## Caenorhabditis elegans C10C5.4 N-acyl-aliphatic-L-amino acid amidohydrolase [Q17899]

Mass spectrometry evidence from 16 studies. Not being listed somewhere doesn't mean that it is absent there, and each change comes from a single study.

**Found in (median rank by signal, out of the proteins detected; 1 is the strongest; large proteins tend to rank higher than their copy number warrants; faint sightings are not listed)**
  whole body: no. 2100 of 5100 (4 studies, 1900 to 3200)
  whole organism: no. 2000 of 4500 (5 studies, 1300 to 2500)
  whole animal: no. 2200 of 5000 (3 studies, 1400 to 2400)
  young adult: no. 3000 of 5200 (2 studies, 2900 to 3100)

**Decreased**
  day 6 vs day 0, wild type — insoluble protein aggregates from Caenorhabditis elegans — 2.8x (n=3)
  ufd-3 mutant vs wild type — whole Caenorhabditis elegans worms — 1.8x (n=3)
  ncl-1 RNAi vs control RNAi at adult day 12 — whole adult Caenorhabditis elegans worms fed E. coli HT115 — 1.7x (n=5)

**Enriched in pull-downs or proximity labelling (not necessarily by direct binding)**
  TurboID::NPP-14 pull-down vs TurboID::PIE-1 3'UTR control — TurboID proximity-labelling pull-downs from adult Caenorhabditis elegans — 2.4x (n=3)